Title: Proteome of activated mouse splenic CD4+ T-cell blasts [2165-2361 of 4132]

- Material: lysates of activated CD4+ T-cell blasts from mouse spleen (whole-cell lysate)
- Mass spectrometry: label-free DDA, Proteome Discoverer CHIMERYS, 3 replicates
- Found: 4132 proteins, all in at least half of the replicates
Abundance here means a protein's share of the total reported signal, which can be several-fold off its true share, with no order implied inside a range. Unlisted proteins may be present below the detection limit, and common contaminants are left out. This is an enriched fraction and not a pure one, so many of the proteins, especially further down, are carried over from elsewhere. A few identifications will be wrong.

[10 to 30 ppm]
Abcb1b (ATP-dependent translocase ABCB1); Abcg2 (Broad substrate specificity ATP-binding cassette transporter ABCG2); Abi3 (ABI gene family member 3); Abracl (Costars family protein ABRACL); Acsl1 (Long-chain-fatty-acid--CoA ligase 1); Ak3 (GTP:AMP phosphotransferase AK3, mitochondrial); Akr7a2 (Aflatoxin B1 aldehyde reductase member 2); Alg5 (Dolichyl-phosphate beta-glucosyltransferase); Ap2s1 (AP-2 complex subunit sigma); Apmap (Adipocyte plasma membrane-associated protein); Asf1a (Histone chaperone ASF1A); Ash2l (Set1/Ash2 histone methyltransferase complex subunit ASH2); Atg3 (Ubiquitin-like-conjugating enzyme ATG3); Bag5 (BAG family molecular chaperone regulator 5); Bcl2 (Apoptosis regulator Bcl-2).
Bin1 (Myc box-dependent-interacting protein 1); Brox (BRO1 domain-containing protein BROX); Ccnk (Cyclin-K); Ccs (Copper chaperone for superoxide dismutase); Cd3d (T-cell surface glycoprotein CD3 delta chain); Cd84 (SLAM family member 5); Cdk7 (Cyclin-dependent kinase 7); Cfdp1 (Craniofacial development protein 1); Cggbp1 (CGG triplet repeat-binding protein 1); Chmp4b (Charged multivesicular body protein 4b); Ciapin1 (Anamorsin); Clasp2 (CLIP-associating protein 2); Clcn3 (H(+)/Cl(-) exchange transporter 3); Cmpk2 (UMP-CMP kinase 2, mitochondrial); Cmtr1 (Cap-specific mRNA (nucleoside-2'-O-)-methyltransferase 1).
Commd2 (COMM domain-containing protein 2); Ctbp1 (C-terminal-binding protein 1); Ctsc (Dipeptidyl peptidase 1); Cybc1 (Cytochrome b-245 chaperone 1); Cyth1 (Cytohesin-1); Dcun1d5 (DCN1-like protein 5); Ddx41 (Probable ATP-dependent RNA helicase DDX41); Ddx49 (Probable ATP-dependent RNA helicase DDX49); Degs1 (Sphingolipid delta(4)-desaturase DES1); Dglucy (D-glutamate cyclase, mitochondrial); Dhx36 (ATP-dependent DNA/RNA helicase DHX36); Dohh (Deoxyhypusine hydroxylase); Dpp9 (Dipeptidyl peptidase 9); Dstn (Destrin); Ebp (3-beta-hydroxysteroid-Delta(8),Delta(7)-isomerase).
Efl1 (Elongation factor-like GTPase 1); Eif1ax (Eukaryotic translation initiation factor 1A, X-chromosomal); Eif2b1 (Translation initiation factor eIF2B subunit alpha); Eif4a2 (Eukaryotic initiation factor 4A-II); Elp3 (Elongator complex protein 3); Emc2 (ER membrane protein complex subunit 2); Emc7 (Endoplasmic reticulum membrane protein complex subunit 7); Epb41 (Protein 4.1); Eps15l1 (Epidermal growth factor receptor substrate 15-like 1); Esf1 (ESF1 homolog); Exosc3 (Exosome complex component RRP40); Faf1 (FAS-associated factor 1); Fam136a (Protein FAM136A); Fam151b (Protein FAM151B); Fam50a (Protein FAM50A).
Fam98a (Protein FAM98A); Fmr1 (Fragile X messenger ribonucleoprotein 1); Foxk1 (Forkhead box protein K1); Foxp1 (Forkhead box protein P1); Gapvd1 (GTPase-activating protein and VPS9 domain-containing protein 1); Glb1 (Beta-galactosidase); Gpr55 (G-protein coupled receptor 55); Grwd1 (Glutamate-rich WD repeat-containing protein 1); Gsdmd (Gasdermin-D); Gss (Glutathione synthetase); H2-Q7 (H-2 class I histocompatibility antigen, Q7 alpha chain); Helb (DNA helicase B); Ifi30 (Gamma-interferon-inducible lysosomal thiol reductase); Ikbke (Inhibitor of nuclear factor kappa-B kinase subunit epsilon); Inpp5b (Type II inositol 1,4,5-trisphosphate 5-phosphatase).
Ints5 (Integrator complex subunit 5); Iws1 (Protein IWS1 homolog); Jak3 (Tyrosine-protein kinase JAK3); Kctd3 (BTB/POZ domain-containing protein KCTD3); Kdm2a (Lysine-specific demethylase 2A); Kpna4 (Importin subunit alpha-3); Lims1 (LIM and senescent cell antigen-like-containing domain protein 1); Lrch4 (Leucine-rich repeat and calponin homology domain-containing protein 4); Lsg1 (Large subunit GTPase 1 homolog); Lsm12 (Protein LSM12); Ltn1 (E3 ubiquitin-protein ligase listerin); Luc7l (Putative RNA-binding protein Luc7-like 1); Ly75 (Lymphocyte antigen 75); Map2k4 (Dual specificity mitogen-activated protein kinase kinase 4); Mast3 (Microtubule-associated serine/threonine-protein kinase 3).
Mbd2 (Methyl-CpG-binding domain protein 2); Mbd3 (Methyl-CpG-binding domain protein 3); Mgat2 (Alpha-1,6-mannosyl-glycoprotein 2-beta-N-acetylglucosaminyltransferase); Morf4l1 (Mortality factor 4-like protein 1); Morf4l2 (Mortality factor 4-like protein 2); Mpp7 (MAGUK p55 subfamily member 7); Mrpl1 (Large ribosomal subunit protein uL1m); Mrps27 (Small ribosomal subunit protein mS27); Msantd2 (Myb/SANT-like DNA-binding domain-containing protein 2); Mtpap (Poly(A) RNA polymerase, mitochondrial); Myo10 (Unconventional myosin-X); Naa40 (N-alpha-acetyltransferase 40); Ncapg2 (Condensin-2 complex subunit G2); Ndufc2 (NADH dehydrogenase [ubiquinone] 1 subunit C2); Ndufs5 (NADH dehydrogenase [ubiquinone] iron-sulfur protein 5).
Ndufs7 (NADH dehydrogenase [ubiquinone] iron-sulfur protein 7, mitochondrial); Ngly1 (Peptide-N(4)-(N-acetyl-beta-glucosaminyl)asparagine amidase); Nipsnap1 (Protein NipSnap homolog 1); Nipsnap3b (Protein NipSnap homolog 3B); Nsd3 (Histone-lysine N-methyltransferase NSD3); Nt5e (5'-nucleotidase); Nubp2 (Cytosolic Fe-S cluster assembly factor NUBP2); Nudcd2 (NudC domain-containing protein 2); Nudt16 (U8 snoRNA-decapping enzyme); Nup188 (Nucleoporin NUP188); Oard1 (ADP-ribose glycohydrolase OARD1); Ogn (Mimecan); Orc3 (Origin recognition complex subunit 3); Otud4 (OTU domain-containing protein 4); Ovca2 (Esterase OVCA2).
Paf1 (RNA polymerase II-associated factor 1 homolog); Pdcd5 (Programmed cell death protein 5); Pde12 (2',5'-phosphodiesterase 12); Pdk3 ([Pyruvate dehydrogenase (acetyl-transferring)] kinase isozyme 3, mitochondrial); Pfdn5 (Prefoldin subunit 5); Pfkm (ATP-dependent 6-phosphofructokinase, muscle type); Pgm2 (Phosphopentomutase); Pin1 (Peptidyl-prolyl cis-trans isomerase NIMA-interacting 1); Pld3 (5'-3' exonuclease PLD3); Plin3 (Perilipin-3); Plxnd1 (Plexin-D1); Ppie (Peptidyl-prolyl cis-trans isomerase E); Ppih (Peptidyl-prolyl cis-trans isomerase H); Ppm1f (Protein phosphatase 1F); Ppme1 (Protein phosphatase methylesterase 1).
Ppp2ca (Serine/threonine-protein phosphatase 2A catalytic subunit alpha isoform); Ppp3r1 (Calcineurin subunit B type 1); Ppp4r2 (Serine/threonine-protein phosphatase 4 regulatory subunit 2); Preb (Guanine nucleotide-exchange factor SEC12); Prkaa1 (5'-AMP-activated protein kinase catalytic subunit alpha-1); Ptpn11 (Tyrosine-protein phosphatase non-receptor type 11); Ptpn23 (Tyrosine-protein phosphatase non-receptor type 23); Pum2 (Pumilio homolog 2); Rab27a (Ras-related protein Rab-27A); Rbm15 (RNA-binding protein 15); Rbm42 (RNA-binding protein 42); Rftn1 (Raftlin); RtcA (RNA 3'-terminal phosphate cyclase); Runx3 (Runt-related transcription factor 3); Scaf8 (SR-related and CTD-associated factor 8).
Scamp3 (Secretory carrier-associated membrane protein 3); Sdf2l1 (Stromal cell-derived factor 2-like protein 1); Sec62 (Translocation protein SEC62); Sepsecs (O-phosphoseryl-tRNA(Sec) selenium transferase); Serinc3 (Serine incorporator 3); Serpinb6 (Serpin B6); Setd3 (Actin-histidine N-methyltransferase); Sgpp1 (Sphingosine-1-phosphate phosphatase 1); Skic3 (Superkiller complex protein 3); Slamf1 (Signaling lymphocytic activation molecule); Slc25a40 (Mitochondrial glutathione transporter SLC25A40); Slc9a9 (Sodium/hydrogen exchanger 9); Smc6 (Structural maintenance of chromosomes protein 6); Snrpb2 (U2 small nuclear ribonucleoprotein B''); Sntb2 (Beta-2-syntrophin).
Snx9 (Sorting nexin-9); Srgap2 (SLIT-ROBO Rho GTPase-activating protein 2); St14 (Suppressor of tumorigenicity 14 protein homolog); Svil (Supervillin); Taf2 (Transcription initiation factor TFIID subunit 2); Tk1 (Thymidine kinase, cytosolic); Tmc6 (Transmembrane channel-like protein 6); Tmc8 (Transmembrane channel-like protein 8); Tmco1 (Calcium load-activated calcium channel); Tmem201 (Transmembrane protein 201); Tomm20 (Mitochondrial import receptor subunit TOM20 homolog); Tomm22 (Mitochondrial import receptor subunit TOM22 homolog); Tram1 (Translocating chain-associated membrane protein 1); Tubb6 (Tubulin beta-6 chain); Uba7 (Ubiquitin-like modifier-activating enzyme 7).
Ube2s (Ubiquitin-conjugating enzyme E2 S); Ube3d (E3 ubiquitin-protein ligase E3D); Ufc1 (Ubiquitin-fold modifier-conjugating enzyme 1); Usp24 (Ubiquitin carboxyl-terminal hydrolase 24); Usp3 (Ubiquitin carboxyl-terminal hydrolase 3); Vac14 (Protein VAC14 homolog); Vamp2 (Vesicle-associated membrane protein 2); Wdr5 (WD repeat-containing protein 5); Wdr74 (WD repeat-containing protein 74); Wdr76 (WD repeat-containing protein 76); Wtap (Pre-mRNA-splicing regulator WTAP); Ykt6 (Synaptobrevin homolog YKT6); Zc3h11a (Zinc finger CCCH domain-containing protein 11A); Zc3h18 (Zinc finger CCCH domain-containing protein 18); Zdhhc20 (Palmitoyltransferase ZDHHC20).
Zfr (Zinc finger RNA-binding protein); Zw10 (Centromere/kinetochore protein zw10 homolog).